**Tax1 binding protein 3 (TAX1BP3) in Sus scrofa**

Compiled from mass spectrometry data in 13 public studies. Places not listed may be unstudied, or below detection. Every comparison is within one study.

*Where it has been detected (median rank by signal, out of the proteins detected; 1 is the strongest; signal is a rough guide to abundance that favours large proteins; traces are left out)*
- ileum — no. 520 of 3300 (1 study)
- duodenum — no. 680 of 3500 (1 study)
- heart left ventricle — no. 710 of 3500 (1 study)
- stomach pylorus — no. 660 of 3000 (1 study)
- lung — no. 900 of 4600 (1 study)
- distal colon — no. 780 of 3200 (1 study)
- lung — no. 1300 of 6100 (1 study)
- left ventricle — no. 1200 of 5000 (1 study)
- stomach fundus — no. 920 of 2400 (1 study)
- jejunum — no. 1200 of 3500 (1 study)
- right ventricle — no. 1500 of 5000 (1 study)
- right atrium — no. 1900 of 5200 (1 study)
- pancreatic ductal organoids — no. 2400 of 8300 (1 study)
- left atrium — no. 2000 of 5200 (1 study)
- cecum — no. 1800 of 3500 (1 study)
- lung upper lobe — no. 1700 of 2900 (1 study)
- liver — no. 2700 of 5600 (1 study)
- lung lower lobe — no. 2000 of 3200 (1 study)
- granulosa cells — no. 2400 of 4300 (1 study)
- pancreas — no. 3200 of 6500 (2 studies, 3100 to 3300)
- anterior pituitary cells — no. 3700 of 6400 (1 study)
- longissimus dorsi muscle — no. 3500 of 5100 (1 study)

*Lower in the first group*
- 6 months vs 0 months old, large-body Lijiang pigs [longissimus dorsi muscle of large-body Lijiang pigs]: 2x (n=3)